# Daphnia magna Histone deacetylase (APZ42_012709)

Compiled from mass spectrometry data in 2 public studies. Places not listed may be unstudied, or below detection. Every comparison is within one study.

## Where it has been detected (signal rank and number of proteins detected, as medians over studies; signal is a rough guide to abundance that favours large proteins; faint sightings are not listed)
• gut | #2000 of 5000 (1 study)
• whole organism | #1400 of 2300 (1 study)
• whole body | #2400 of 4400 (1 study)